SAUSA300_0883 – Putative surface protein in Staphylococcus aureus

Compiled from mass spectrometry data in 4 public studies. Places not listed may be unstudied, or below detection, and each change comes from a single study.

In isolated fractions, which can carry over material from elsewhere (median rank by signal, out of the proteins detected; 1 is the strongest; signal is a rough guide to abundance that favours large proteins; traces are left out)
* cultured cells, culture medium [#13 of 950 (2 studies, 4 to 22)]

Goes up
* 6 µM L15 (5 h) vs DMSO, in Staphylococcus aureus USA300 Lac (JE2) cells: 5x (n=4)
* 6 h vs 3 h of growth, in secreted proteins from Staphylococcus aureus USA300 LAC cultures grown in TSB: 2.4x (n=4)
* 16 h vs 3 h of growth, in secreted proteins from Staphylococcus aureus USA300 LAC cultures grown in TSB: 2.1x (n=4)

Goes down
* growth in milk vs growth on BHI, in Staphylococcus aureus JE2 (MRSA) cultures grown on agar: 5.5x (n=5)